# Pyridoxal phosphate homeostasis protein (prosc), Danio rerio

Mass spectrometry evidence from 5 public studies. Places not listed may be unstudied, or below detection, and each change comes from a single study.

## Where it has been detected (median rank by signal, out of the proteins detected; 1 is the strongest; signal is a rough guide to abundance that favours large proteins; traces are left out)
embryo  rank 1200 of 7700 (1 study)
ventricle  rank 1700 of 5000 (1 study)
larva  rank 1900 of 6000 (1 study)
liver  rank 2000 of 5200 (1 study)
atrium  rank 2100 of 5300 (1 study)
larval trunk  rank 3300 of 5700 (1 study)